## yvgL (Putative ABC transporter substrate-binding lipoprotein YvgL) in Bacillus subtilis [O32208]

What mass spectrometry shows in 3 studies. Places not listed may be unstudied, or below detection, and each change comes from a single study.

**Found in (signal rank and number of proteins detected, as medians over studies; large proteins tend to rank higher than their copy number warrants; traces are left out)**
pellicle biofilm  #710 of 2500 (1 study)
cultured cells  #900 of 2000 (2 studies, 620 to 1200)

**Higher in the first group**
20 h vs 8 h of biofilm growth, in pellicle biofilm of Bacillus subtilis NCIB 3610: 5.6-fold (n=3)
32 h vs 8 h of biofilm growth, in pellicle biofilm of Bacillus subtilis NCIB 3610: 4.8-fold (n=3)